**Scgn – Secretagogin, Mus musculus**

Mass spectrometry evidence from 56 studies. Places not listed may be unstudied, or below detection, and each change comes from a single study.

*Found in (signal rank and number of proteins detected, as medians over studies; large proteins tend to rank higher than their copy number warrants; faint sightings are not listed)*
  pancreatic islets [#140 of 5500 (7 studies, 20 to 300)]
  pancreatic beta cells [#170 of 2700 (2 studies, 40 to 290)]
  neural retina [#350 of 6200 (2 studies, 290 to 400)]
  retina [#410 of 3800 (14 studies, middle half 300 to 520)]
  MIN6 cells [#780 of 5600 (2 studies, 670 to 900)]
  olfactory bulb [#890 of 4800 (2 studies, 460 to 1300)]
  large intestine [#1400 of 7300 (1 study)]
  small intestine [#1900 of 6000 (2 studies, 1400 to 2300)]
  intestine [#2200 of 7800 (2 studies, 2200 to 2300)]
  colon [#2400 of 6100 (6 studies, 620 to 3600)]
  stomach [#2800 of 7700 (3 studies, 2700 to 3300)]
  proximal colon [#2600 of 5900 (1 study)]
  cecum [#2600 of 4200 (1 study)]
  ileum [#3200 of 6100 (1 study)]
  distal colon [#3300 of 6000 (1 study)]
  forebrain excitatory neurons [#3300 of 4700 (1 study)]
  brain [#4400 of 7700 (4 studies, 3800 to 5700)]
  pancreas [#4500 of 7400 (2 studies, 4200 to 4700)]
  cortex [#4300 of 6700 (1 study)]
  hypothalamus [#4700 of 7100 (3 studies, 3400 to 5000)]

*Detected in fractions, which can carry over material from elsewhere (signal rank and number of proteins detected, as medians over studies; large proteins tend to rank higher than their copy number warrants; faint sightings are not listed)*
  MIN6 cells, culture medium [#200 of 1100 (1 study)]
  retina, membranes [#1000 of 4200 (1 study)]
  pancreas, soluble fraction [#1200 of 4000 (1 study)]

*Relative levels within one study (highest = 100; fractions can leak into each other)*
  large intestine 100, small intestine 95, stomach 42
  olfactory bulb 100, septum 9, striatum 7, tectum 6, down to frontal cortex 2

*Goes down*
  CMTR1 conditional knockout (Emx1-Cre) vs wild type [hippocampus of 10-week-old male mice]: 1.6× (n=4)
  wild-type Citrobacter rodentium infection vs uninfected [intestinal epithelial cells isolated from the colon of mice]: 1.7× (n=2)
  Tmed6 knockdown vs control [mouse MIN6 pancreatic beta-cells]: 1.5× (n=4)
  beta-cell Vps41 knockout vs floxed control [pancreatic islets of female mice]: 1.6× (n=3)

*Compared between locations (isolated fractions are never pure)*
  distal vs proximal colon epithelium [Mus musculus]: 1.6× lower (n=4)
  kidney vs brain [Mus musculus]: 5× lower (n=2)
  liver vs brain [Mus musculus]: 4× lower (n=2)